# Gallus gallus ITGAD – VWFA domain-containing protein [A0A1D5PYR9]

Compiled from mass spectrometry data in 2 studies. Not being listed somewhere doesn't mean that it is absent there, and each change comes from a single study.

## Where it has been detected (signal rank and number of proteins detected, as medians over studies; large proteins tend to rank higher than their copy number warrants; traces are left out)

• bursa of Fabricius (Gallus gallus with Reticuloendotheliosis virus): rank 1800 of 5600 (1 study)

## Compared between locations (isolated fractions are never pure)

• migrasomes (collagen) vs cell body, in Gallus gallus embryo cells: 2.6× higher (n=3)
• migrasomes (trypsin) vs cell body, in Gallus gallus embryo cells: 2.3× higher (n=2)